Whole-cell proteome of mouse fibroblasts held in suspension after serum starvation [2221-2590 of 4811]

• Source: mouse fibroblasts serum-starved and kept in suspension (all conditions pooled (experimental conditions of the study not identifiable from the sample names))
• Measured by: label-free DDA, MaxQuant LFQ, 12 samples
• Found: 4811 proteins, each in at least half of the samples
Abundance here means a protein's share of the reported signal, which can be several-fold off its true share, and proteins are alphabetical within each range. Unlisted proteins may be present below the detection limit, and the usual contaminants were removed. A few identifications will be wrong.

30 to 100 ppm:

| Gene | Protein |
| --- | --- |
| Abcb7 | Iron-sulfur clusters transporter ABCB7, mitochondrial |
| Agfg1 | Arf-GAP domain and FG repeat-containing protein 1 |
| Alg5 | Dolichyl-phosphate beta-glucosyltransferase |
| Ap2s1 | AP-2 complex subunit sigma |
| Apool | MICOS complex subunit Mic27 |
| Arf6 | ADP-ribosylation factor 6 |
| Arfgap2 | ADP-ribosylation factor GTPase-activating protein 2 |
| Armc1 | Armadillo repeat-containing protein 1 |
| Arpin | Arpin |
| Arpp19 | cAMP-regulated phosphoprotein 19 |
| Ass1 | Argininosuccinate synthase |
| Atp5mk | ATP synthase F(0) complex subunit k, mitochondrial |
| Atp6v1c1 | V-type proton ATPase subunit C 1 |
| Bccip | BRCA2 and CDKN1A-interacting protein |
| Bckdk | Branched-chain alpha-ketoacid dehydrogenase kinase |
| Brcc3 | Lys-63-specific deubiquitinase BRCC36 |
| Brd3 | Bromodomain-containing protein 3 |
| Camta2 | Calmodulin-binding transcription activator 2 |
| Cavin3 | Caveolae-associated protein 3 |
| Cbr1 | Carbonyl reductase [NADPH] 1 |
| Cd81 | CD81 antigen |
| Cdc23 | Cell division cycle protein 23 homolog |
| Cdk4 | Cyclin-dependent kinase 4 |
| Cip2a | Protein CIP2A |
| Clip1 | CAP-Gly domain-containing linker protein 1 |
| Cmss1 | Protein CMSS1 |
| Cnpy3 | Protein canopy homolog 3 |
| Commd9 | COMM domain-containing protein 9 |
| Cpsf4 | Cleavage and polyadenylation specificity factor subunit 4 |
| Crebbp | Histone lysine acetyltransferase CREBBP |
| Csrp2 | Cysteine and glycine-rich protein 2 |
| Cul2 | Cullin-2 |
| Cul4a | Cullin-4A |
| Ddx31 | ATP-dependent DNA helicase DDX31 |
| Ddx41 | Probable ATP-dependent RNA helicase DDX41 |
| Dhx37 | DEAH (Asp-Glu-Ala-His) box polypeptide 37 |
| Dock11 | Dedicator of cytokinesis protein 11 |
| Dohh | Deoxyhypusine hydroxylase |
| Dpm1 | Dolichol-phosphate mannosyltransferase subunit 1 |
| Dpp9 | Dipeptidyl peptidase 9 |
| Dpy19l1 | Protein C-mannosyl-transferase DPY19L1 |
| Dst | Dystonin |
| Dtymk | Thymidylate kinase |
| Eci2 | Enoyl-CoA delta isomerase 2 |
| Edc3 | Enhancer of mRNA-decapping protein 3 |
| Eif2b5 | Translation initiation factor eIF2B subunit epsilon |
| Eloa | Elongin-A |
| Elp3 | Elongator complex protein 3 |
| Emc2 | ER membrane protein complex subunit 2 |
| Enpep | Glutamyl aminopeptidase |
| Erbin | Erbin |
| Ermp1 | Endoplasmic reticulum metallopeptidase 1 |
| Esf1 | ESF1 homolog |
| Exosc4 | Exosome complex component RRP41 |
| Fam111a | Serine protease FAM111A |
| Fam114a1 | Protein Noxp20 |
| Fam91a1 | Protein FAM91A1 |
| Fdxr | NADPH:adrenodoxin oxidoreductase, mitochondrial |
| Fhl3 | Four and a half LIM domains protein 3 |
| Fmnl3 | Formin-like protein 3 |
| Foxk1 | Forkhead box protein K1 |
| Fto | Alpha-ketoglutarate-dependent dioxygenase FTO |
| Gba1 | Lysosomal acid glucosylceramidase |
| Gcc2 | GRIP and coiled-coil domain-containing protein 2 |
| Gclm | Glutamate--cysteine ligase regulatory subunit |
| Gcsh | Glycine cleavage system H protein, mitochondrial |
| Gid8 | Glucose-induced degradation protein 8 homolog |
| Golph3 | Golgi phosphoprotein 3 |
| Gosr1 | Golgi SNAP receptor complex member 1 |
| Gtf2b | Transcription initiation factor IIB |
| Gtf3c1 | General transcription factor 3C polypeptide 1 |
| Gtf3c2 | General transcription factor 3C polypeptide 2 |
| Hdhd2 | Haloacid dehalogenase-like hydrolase domain-containing protein 2 |
| Hint2 | Adenosine 5'-monophosphoramidase HINT2 |
| Hm13 | Signal peptide peptidase |
| Hmgb3 | High mobility group protein B3 |
| Htatsf1 | 17S U2 SnRNP complex component HTATSF1 |
| Imp3 | U3 small nucleolar ribonucleoprotein protein IMP3 |
| Ints6 | Integrator complex subunit 6 |
| Ints7 | Integrator complex subunit 7 |
| Ints9 | Integrator complex subunit 9 |
| Isyna1 | Inositol-3-phosphate synthase 1 |
| Ivd | Isovaleryl-CoA dehydrogenase, mitochondrial |
| Kank2 | KN motif and ankyrin repeat domain-containing protein 2 |
| Kif21b | Kinesin-like protein KIF21B |
| Klc1 | Kinesin light chain 1 |
| Lamp1 | Lysosome-associated membrane glycoprotein 1 |
| Lamtor3 | Ragulator complex protein LAMTOR3 |
| Larp4b | La-related protein 4B |
| Lgals9 | Galectin-9 |
| Lig3 | DNA ligase 3 |
| Lims1 | LIM and senescent cell antigen-like-containing domain protein 1 |
| Lypla2 | Acyl-protein thioesterase 2 |
| Man2a1 | Alpha-mannosidase 2 |
| Map2k2 | Dual specificity mitogen-activated protein kinase kinase 2 |
| Marcksl1 | MARCKS-related protein |
| Mbnl2 | Muscleblind-like protein 2 |
| Mcub | Calcium uniporter regulatory subunit MCUb, mitochondrial |
| Med23 | Mediator of RNA polymerase II transcription subunit 23 |
| Med24 | Mediator of RNA polymerase II transcription subunit 24 |
| Mia3 | Transport and Golgi organization protein 1 homolog |
| Micu1 | Calcium uptake protein 1, mitochondrial |
| Mmut | Methylmalonyl-CoA mutase, mitochondrial |
| Morf4l1 | Mortality factor 4-like protein 1 |
| Mpst | 3-mercaptopyruvate sulfurtransferase |
| Mre11 | Double-strand break repair protein MRE11 |
| Mrpl19 | Large ribosomal subunit protein bL19m |
| Mrpl28 | Large ribosomal subunit protein bL28m |
| Mrpl38 | Large ribosomal subunit protein mL38 |
| Mrpl40 | Large ribosomal subunit protein mL40 |
| Mrpl45 | Large ribosomal subunit protein mL45 |
| Mrpl54 | Large ribosomal subunit protein mL54 |
| Mrps23 | Small ribosomal subunit protein mS23 |
| Mrps5 | Small ribosomal subunit protein uS5m |
| Mtnd4 | NADH-ubiquinone oxidoreductase chain 4 |
| Naga | Alpha-N-acetylgalactosaminidase |
| Ncapg2 | Condensin-2 complex subunit G2 |
| Nceh1 | Neutral cholesterol ester hydrolase 1 |
| Ndufb11 | NADH dehydrogenase [ubiquinone] 1 beta subcomplex subunit 11, mitochondrial |
| Nedd4l | E3 ubiquitin-protein ligase NEDD4-like |
| Nelfcd | Negative elongation factor D |
| Nfkb1 | Nuclear factor NF-kappa-B p105 subunit |
| Nherf2 | Na(+)/H(+) exchange regulatory cofactor NHE-RF2 |
| Nipsnap2 | Protein NipSnap homolog 2 |
| Noa1 | Nitric oxide-associated protein 1 |
| Noc3l | Nucleolar complex protein 3 homolog |
| Nqo1 | NAD(P)H dehydrogenase [quinone] 1 |
| Nudcd3 | NudC domain-containing protein 3 |
| Oasl1 | 2'-5'-oligoadenylate synthase-like protein 1 |
| Oxsr1 | Serine/threonine-protein kinase OSR1 |
| Paip1 | Polyadenylate-binding protein-interacting protein 1 |
| Parn | Poly(A)-specific ribonuclease PARN |
| Parp14 | Protein mono-ADP-ribosyltransferase PARP14 |
| Pbdc1 | Protein PBDC1 |
| Pdcd4 | Programmed cell death protein 4 |
| Pdp2 | [Pyruvate dehydrogenase [acetyl-transferring]]-phosphatase 2, mitochondrial |
| Pfdn4 | Prefoldin subunit 4 |
| Phldb2 | Pleckstrin homology-like domain family B member 2 |
| Pkp4 | Plakophilin-4 |
| Poglut2 | Protein O-glucosyltransferase 2 |
| Pola2 | DNA polymerase alpha subunit B |
| Polr1c | DNA-directed RNA polymerases I and III subunit RPAC1 |
| Polr1d | DNA-directed RNA polymerases I and III subunit RPAC2 |
| Pom121 | Nuclear envelope pore membrane protein POM 121 |
| Ppfia1 | Ppfia1 protein |
| Ppp1r2 | Protein phosphatase inhibitor 2 |
| Ppp1r9b | Neurabin-2 |
| Ppp4r1 | Serine/threonine-protein phosphatase 4 regulatory subunit 1 |
| Ppp4r3b | Serine/threonine-protein phosphatase 4 regulatory subunit 3B |
| Prc1 | Protein regulator of cytokinesis 1 |
| Pura | Transcriptional activator protein Pur-alpha |
| Pym1 | Partner of Y14 and mago |
| Rab10 | Ras-related protein Rab-10 |
| Rbbp6 | E3 ubiquitin-protein ligase RBBP6 |
| Rbm12 | RNA-binding protein 12 |
| Rbm7 | RNA-binding protein 7 |
| Rcor1 | REST corepressor 1 |
| Rprd2 | Regulation of nuclear pre-mRNA domain-containing protein 2 |
| Rrp36 | rRNA biogenesis protein RRP36 |
| Rsrc2 | Arginine/serine-rich coiled-coil protein 2 |
| RtcA | RNA 3'-terminal phosphate cyclase |
| Sar1b | Small COPII coat GTPase SAR1B |
| Sec16a | Protein transport protein Sec16A |
| Sh3bgrl | Adapter Sh3bgrl |
| Sik3 | Serine/threonine-protein kinase SIK3 |
| Smad4 | Mothers against decapentaplegic homolog 4 |
| Snap23 | Synaptosomal-associated protein 23 |
| Snx12 | Sorting nexin-12 |
| Sp1 | Transcription factor Sp1 |
| Spag7 | Sperm-associated antigen 7 |
| Spcs3 | Signal peptidase complex subunit 3 |
| Srek1 | Splicing regulatory glutamine/lysine-rich protein 1 |
| Srp19 | Signal recognition particle 19 kDa protein |
| Stag1 | Cohesin subunit SA-1 |
| Stn1 | CST complex subunit STN1 |
| Stt3b | Dolichyl-diphosphooligosaccharide--protein glycosyltransferase subunit STT3B |
| Stx5 | Syntaxin-5 |
| Sub1 | Activated RNA polymerase II transcriptional coactivator p15 |
| Sumf2 | Inactive C-alpha-formylglycine-generating enzyme 2 |
| Sun1 | SUN domain-containing protein 1 |
| Taco1 | Translational activator of cytochrome c oxidase 1 |
| Taf4 | TATA-box binding protein associated factor 4 |
| Tap2 | Antigen peptide transporter 2 |
| Thada | tRNA (32-2'-O)-methyltransferase regulator THADA |
| Tmed2 | Transmembrane emp24 domain-containing protein 2 |
| Tmem165 | Putative divalent cation/proton antiporter TMEM165 |
| Tmx1 | Thioredoxin-related transmembrane protein 1 |
| Tmx3 | Protein disulfide-isomerase TMX3 |
| Tor1aip2 | Torsin-1A-interacting protein 2 |
| Trim47 | E3 ubiquitin-protein ligase TRIM47 |
| Triobp | TRIO and F-actin-binding protein |
| Trip10 | Cdc42-interacting protein 4 |
| Trip11 | Thyroid hormone receptor interactor 11 |
| Tsc22d1 | TSC22 domain family protein 1 |
| Tspo | Translocator protein |
| Ube3a | Ubiquitin-protein ligase E3A |
| Ube3c | Ubiquitin-protein ligase E3C |
| Ubr2 | E3 ubiquitin-protein ligase UBR2 |
| Urod | Uroporphyrinogen decarboxylase |
| Usp4 | Ubiquitin carboxyl-terminal hydrolase 4 |
| Utp3 | Something about silencing protein 10 |
| Vps26b | Vacuolar protein sorting-associated protein 26B |
| Wasf2 | Actin-binding protein WASF2 |
| Washc2 | WASH complex subunit 2 |
| Xpo4 | Exportin-4 |
| Zc2hc1a | Zinc finger C2HC domain-containing protein 1A |
| Zc3hc1 | Zinc finger C3HC-type protein 1 |
| Znf512 | Zinc finger protein 512 |
| Znf622 | Cytoplasmic 60S subunit biogenesis factor ZNF622 |

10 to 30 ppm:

| Symbol | Protein |
| --- | --- |
| Abcf3 | ATP-binding cassette sub-family F member 3 |
| Acad8 | Isobutyryl-CoA dehydrogenase, mitochondrial |
| Acp2 | Lysosomal acid phosphatase |
| Add1 | Alpha-adducin |
| Aldh16a1 | Aldehyde dehydrogenase family 16 member A1 |
| Anapc7 | Anaphase-promoting complex subunit 7 |
| Apoo | MICOS complex subunit Mic26 |
| Arfgap1 | ADP-ribosylation factor GTPase-activating protein 1 |
| Arih1 | E3 ubiquitin-protein ligase ARIH1 |
| Arsb | Arylsulfatase B |
| Atg3 | Ubiquitin-like-conjugating enzyme ATG3 |
| Aurkb | Aurora kinase B |
| Bag2 | BAG family molecular chaperone regulator 2 |
| Bak1 | Bcl-2 homologous antagonist/killer |
| Bptf | Bromodomain PHD finger transcription factor |
| Cab39 | Calcium-binding protein 39 |
| Cbfb | Core-binding factor subunit beta |
| Cc2d1a | Coiled-coil and C2 domain-containing protein 1A |
| Ccdc137 | Coiled-coil domain-containing protein 137 |
| Ccnt1 | Cyclin-T1 |
| Cdc42ep1 | Cdc42 effector protein 1 |
| Cdk6 | Cyclin-dependent kinase 6 |
| Cers2 | Ceramide synthase 2 |
| Chd1 | Chromodomain-helicase-DNA-binding protein 1 |
| Chmp5 | Charged multivesicular body protein 5 |
| Clpb | Mitochondrial disaggregase |
| Cltb | Clathrin light chain B |
| Cnbp | CCHC-type zinc finger nucleic acid binding protein |
| Ctdp1 | RNA polymerase II subunit A C-terminal domain phosphatase |
| Dcp1a | mRNA-decapping enzyme 1A |
| Dctn4 | Dynactin subunit 4 |
| Ddi2 | Protein DDI1 homolog 2 |
| Ddx10 | Probable ATP-dependent RNA helicase DDX10 |
| Dhx29 | ATP-dependent RNA helicase DHX29 |
| Diaph1 | Protein diaphanous homolog 1 |
| Dmap1 | DNA methyltransferase 1-associated protein 1 |
| Dnajb4 | DnaJ homolog subfamily B member 4 |
| Dync1li2 | Cytoplasmic dynein 1 light intermediate chain 2 |
| Dync2h1 | Cytoplasmic dynein 2 heavy chain 1 |
| Eed | Polycomb protein EED |
| Ehmt1 | Histone-lysine N-methyltransferase EHMT1 |
| Emb | Embigin |
| Emc7 | Endoplasmic reticulum membrane protein complex subunit 7 |
| Eny2 | Transcription and mRNA export factor ENY2 |
| Epn2 | Epsin-2 |
| Erc1 | ELKS/Rab6-interacting/CAST family member 1 |
| Exosc5 | Exosome complex component RRP46 |
| Exosc9 | Exosome complex component RRP45 |
| Fads2 | Acyl-CoA 6-desaturase |
| Faf1 | FAS-associated factor 1 |
| Fam107b | Protein FAM107B |
| Flot1 | Flotillin-1 |
| Galk2 | N-acetylgalactosamine kinase |
| Gbp2 | Guanylate-binding protein 2 |
| Gcdh | Glutaryl-CoA dehydrogenase, mitochondrial |
| Gga1 | ADP-ribosylation factor-binding protein GGA1 |
| Gng10 | Guanine nucleotide-binding protein G(I)/G(S)/G(O) subunit gamma-10 |
| Gpx4 | Phospholipid hydroperoxide glutathione peroxidase GPX4 |
| Grcc10 | Protein C10 |
| Gtf2f2 | General transcription factor IIF subunit 2 |
| Hook3 | Protein Hook homolog 3 |
| Ints2 | Integrator complex subunit 2 |
| Isg20l2 | Interferon-stimulated 20 kDa exonuclease-like 2 |
| Kif20a | Kinesin-like protein KIF20A |
| Lgals3bp | Galectin-3-binding protein |
| Lsm6 | U6 snRNA-associated Sm-like protein LSm6 |
| Mak16 | Protein MAK16 homolog |
| Map2k3 | Dual specificity mitogen-activated protein kinase kinase 3 |
| Map7d1 | MAP7 domain-containing protein 1 |
| Mccc1 | Methylcrotonoyl-CoA carboxylase subunit alpha, mitochondrial |
| Med1 | Mediator of RNA polymerase II transcription subunit 1 |
| Med14 | Mediator of RNA polymerase II transcription subunit 14 |
| Micu2 | Calcium uptake protein 2, mitochondrial |
| Mlkl | Mixed lineage kinase domain-like protein |
| Mob1a/Mob1b | MOB kinase activator 1A |
| Mrpl16 | Large ribosomal subunit protein uL16m |
| Mrps11 | Small ribosomal subunit protein uS11m |
| Mrps26 | Small ribosomal subunit protein mS26 |
| Mrps7 | Small ribosomal subunit protein uS7m |
| Mta3 | Metastasis-associated protein MTA3 |
| Mterf3 | Transcription termination factor 3, mitochondrial |
| Myo6 | Unconventional myosin-VI |
| Ndrg3 | Protein NDRG3 |
| Ndufa5 | NADH dehydrogenase [ubiquinone] 1 alpha subcomplex subunit 5 |
| Ndufb8 | NADH dehydrogenase [ubiquinone] 1 beta subcomplex subunit 8, mitochondrial |
| Ngdn | Neuroguidin |
| Nle1 | Notchless protein homolog 1 |
| Nsd3 | Histone-lysine N-methyltransferase NSD3 |
| Nubp1 | Cytosolic Fe-S cluster assembly factor NUBP1 |
| Nubp2 | Cytosolic Fe-S cluster assembly factor NUBP2 |
| Nudt2 | Bis(5'-nucleosyl)-tetraphosphatase [asymmetrical] |
| Osgep | tRNA N6-adenosine threonylcarbamoyltransferase |
| Parva | Alpha-parvin |
| Pawr | PRKC apoptosis WT1 regulator protein |
| Pax8 | Paired box protein Pax-8 |
| Pcca | Propionyl-CoA carboxylase alpha chain, mitochondrial |
| Pcnt | Pericentrin |
| Pcyt1a | Choline-phosphate cytidylyltransferase A |
| Phpt1 | 14 kDa phosphohistidine phosphatase |
| Poglut1 | Protein O-glucosyltransferase 1 |
| Pold2 | DNA polymerase delta subunit 2 |
| Polr1a | DNA-directed RNA polymerase I subunit RPA1 |
| Polr2j | DNA-directed RNA polymerase II subunit RPB11 |
| Ppil2 | RING-type E3 ubiquitin-protein ligase PPIL2 |
| Ppil4 | Peptidyl-prolyl cis-trans isomerase-like 4 |
| Ppp5c | Serine/threonine-protein phosphatase 5 |
| Prkra | Interferon-inducible double-stranded RNA-dependent protein kinase activator A |
| Prorsd1 | Prolyl-tRNA synthetase associated domain-containing protein 1 |
| Prpsap2 | Phosphoribosyl pyrophosphate synthase-associated protein 2 |
| Psmf1 | Proteasome inhibitor PI31 subunit |
| Q6PIU9 | Uncharacterized protein FLJ45252 homolog |
| Q9D937 | Uncharacterized protein C11orf98 homolog |
| Qrich1 | Transcriptional regulator QRICH1 |
| Rab35 | Ras-related protein Rab-35 |
| Rbm27 | RNA-binding protein 27 |
| Rbm42 | RNA-binding protein 42 |
| Sall2 | Sal-like protein 2 |
| Sbf1 | Myotubularin-related protein 5 |
| Sec11a | Signal peptidase complex catalytic subunit SEC11A |
| Septin5 | Septin-5 |
| Serf2/Serf1 | Small EDRK-rich factor 2 |
| Setdb1 | Histone-lysine N-methyltransferase SETDB1 |
| Shc1 | SHC-transforming protein 1 |
| Shoc2 | Leucine-rich repeat protein SHOC-2 |
| Skic2 | Superkiller complex protein 2 |
| Slc2a1 | Solute carrier family 2, facilitated glucose transporter member 1 |
| Slc4a1ap | Solute carrier family 4 (anion exchanger), member 1, adaptor protein |
| Slc7a6 | Y+L amino acid transporter 2 |
| Soat1 | Sterol O-acyltransferase 1 |
| Spart | Spartin |
| Spcs1 | Signal peptidase complex subunit 1 |
| Ssbp1 | Single-stranded DNA-binding protein, mitochondrial |
| Stam | Signal transducing adapter molecule 1 |
| Stam2 | Signal transducing adapter molecule 2 |
| Strn3 | Striatin-3 |
| Them6 | Protein THEM6 |
| Thoc6 | THO complex subunit 6 homolog |
| Tk1 | Thymidine kinase, cytosolic |
| Tkfc | Triokinase/FMN cyclase |
| Tm9sf2 | Transmembrane 9 superfamily member 2 |
| Tmem33 | Transmembrane protein 33 |
| Tom1l2 | TOM1-like protein 2 |
| Tor1b | Torsin-1B |
| Tradd | Tumor necrosis factor receptor type 1-associated DEATH domain protein |
| Trim56 | E3 ubiquitin-protein ligase TRIM56 |
| Trmt10c | tRNA methyltransferase 10 homolog C |
| Trmt1l | tRNA (guanine(27)-N(2))-dimethyltransferase |
| Tsen34 | tRNA-splicing endonuclease subunit Sen34 |
| Tsg101 | Tumor susceptibility gene 101 protein |
| Ttc1 | Tetratricopeptide repeat protein 1 |
| Ube2o | (E3-independent) E2 ubiquitin-conjugating enzyme UBE2O |
| Urb2 | URB2 ribosome biogenesis 2 homolog (S. cerevisiae) |
| Usp19 | Ubiquitin carboxyl-terminal hydrolase 19 |
| Vamp8 | Vesicle-associated membrane protein 8 |
| Vps35l | VPS35 endosomal protein-sorting factor-like |
| Vta1 | Vacuolar protein sorting-associated protein VTA1 homolog |
| Washc4 | WASH complex subunit 4 |
| Wdr33 | pre-mRNA 3' end processing protein WDR33 |
| Wnk1 | Serine/threonine-protein kinase WNK1 |
| Xpnpep3 | Xaa-Pro aminopeptidase 3 |
| Zc3h14 | Zinc finger CCCH domain-containing protein 14 |